**Naa16 N(alpha)-acetyltransferase 16, NatA auxiliary subunit, Rattus norvegicus**

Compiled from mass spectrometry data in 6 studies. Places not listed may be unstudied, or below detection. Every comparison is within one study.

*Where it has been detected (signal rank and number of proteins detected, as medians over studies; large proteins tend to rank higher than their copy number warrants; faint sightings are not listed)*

- cultured neuronal cells	#740 of 6300 (1 study)
- INS-1E cells	#2000 of 10000 (1 study)
- heart primordium	#2900 of 7200 (1 study)
- spermatids	#2300 of 4200 (1 study)
- neurointermediate lobe of pituitary	#3100 of 7800 (1 study)
- spermatocytes	#2500 of 4300 (1 study)
- PC12 cells	#2500 of 3900 (1 study)
- Sertoli cells	#2900 of 4400 (1 study)
- primitive heart tube	#3900 of 7100 (1 study)

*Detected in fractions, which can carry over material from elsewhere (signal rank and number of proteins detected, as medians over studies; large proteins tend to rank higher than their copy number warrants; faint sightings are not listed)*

- INS-1E cells, cytoplasm	#1200 of 6800 (1 study)
- INS-1E cells, membranes	#2400 of 9300 (1 study)

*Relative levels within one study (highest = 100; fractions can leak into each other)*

- fractions of INS-1E cells: cytoplasm 100, whole 45, membranes 29, nucleus 7

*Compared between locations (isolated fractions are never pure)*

- cytoplasm vs total lysate — Rattus norvegicus INS-1E cells — 1.6x higher (n=3)
- membrane fraction vs total lysate — Rattus norvegicus INS-1E cells — 1.8x lower (n=3)
- nucleus vs total lysate — Rattus norvegicus INS-1E cells — 6x lower (n=3)